## Rattus norvegicus RGD1309534 (similar to RIKEN cDNA 4931406C07) [ENSRNOP00000014496]

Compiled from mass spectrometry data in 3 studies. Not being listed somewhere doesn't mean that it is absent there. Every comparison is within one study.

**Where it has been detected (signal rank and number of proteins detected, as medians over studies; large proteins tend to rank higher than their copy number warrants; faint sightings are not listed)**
neurointermediate lobe of pituitary — rank 1000 of 7800 (1 study)
right ventricle — rank 2400 of 5300 (1 study)
left atrium — rank 2900 of 5600 (1 study)
right atrium — rank 2900 of 5700 (1 study)
hippocampus — rank 2500 of 4000 (1 study)
left ventricle — rank 3200 of 5400 (1 study)